**PP_3804 (Metal ABC transporter substrate-binding protein) in Pseudomonas putida**

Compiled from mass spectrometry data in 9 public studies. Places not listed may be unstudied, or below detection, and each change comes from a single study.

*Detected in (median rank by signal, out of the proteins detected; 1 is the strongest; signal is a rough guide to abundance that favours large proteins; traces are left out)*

- cultured cells | no. 940 of 2100 (6 studies, 310 to 1300)

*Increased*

- acetate vs glucose as carbon source — Pseudomonas putida KT2440 wild-type strain cultures — 2.2-fold (n=3)
- evolved strain LSM1 vs parental strain JE3692, both in glucose minimal medium — cells of engineered Pseudomonas putida KT2440 strains — quantified only in Evolved glucose (n=4)
- evolved strain LSM1 vs parental strain JE3692, both in high sugar mixture medium — cells of engineered Pseudomonas putida KT2440 strains — 4-fold (n=4)
- CRISPRi PP_0368+PP_0812+PP_0815+PP_2136 vs control strain — Pseudomonas putida KT2440 CRISPRi strains engineered for isoprenol production — quantified only in 0368+0812+0815+2136 (n=3)
- CRISPRi PP_0812+PP_0813+PP_1317 vs control strain — Pseudomonas putida KT2440 CRISPRi strains engineered for isoprenol production — quantified only in 0812+0813+1317 (n=3)
- acetate vs glucose as sole carbon source — rhamnolipid-producing Pseudomonas putida JAG1 (KT2440 derivative) cells grown in M9 mineral medium — 1.7-fold (n=5)
- gacA E197K and fabB L77P double mutant vs parental strain, both grown in 100 mM acetate — genome-reduced Pseudomonas putida KT2440 SEM1.4 cells grown on acetate minimal medium — 1.6-fold (n=4)

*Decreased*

- 1 g/L isoprenol vs glucose — Pseudomonas putida KT2440 wild-type cells carrying plasmid pTE518 — 2.2-fold (n=2)
- 2 g/L isoprenol vs glucose — Pseudomonas putida KT2440 wild-type cells carrying plasmid pTE518 — 2.3-fold (n=2)

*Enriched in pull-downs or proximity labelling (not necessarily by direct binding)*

- PQQ2 probe vs native PQQ — Pseudomonas putida KT2440 cells labeled in situ and enriched on streptavidin — quantified only in PQQ2 probe (n=4)
- PQQ6 probe vs native PQQ — Pseudomonas putida KT2440 cells labeled in situ and enriched on streptavidin — quantified only in PQQ6 probe (n=4)